Lrrc58, Leucine rich repeat containing 58 in Rattus norvegicus

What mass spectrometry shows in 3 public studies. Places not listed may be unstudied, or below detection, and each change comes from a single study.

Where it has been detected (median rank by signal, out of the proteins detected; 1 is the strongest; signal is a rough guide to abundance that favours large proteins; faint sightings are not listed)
* PC12 cells [rank 2700 of 3900 (1 study)]
* cultured neuronal cells [rank 3700 of 6300 (1 study)]

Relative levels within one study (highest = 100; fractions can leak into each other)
* microvascular fragment spheroids 100, tumor cell spheroids 88

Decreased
* angiotumoroids of primary rat breast tumor cells co-cultured with adipose-derived microvascular fragments in low-attachment culture vs spheroids of primary rat breast tumor cells grown in low-attachment culture | angiotumoroid (tumor cells plus microvascular fragments) vs tumor cell spheroid | quantified only in Tumor spheroid (n=4)
* angiotumoroids of primary rat breast tumor cells co-cultured with adipose-derived microvascular fragments in low-attachment culture vs spheroids of rat adipose-derived microvascular fragments grown in low-attachment culture | angiotumoroid (tumor cells plus microvascular fragments) vs microvascular fragment spheroid | quantified only in MVF spheroid (n=4)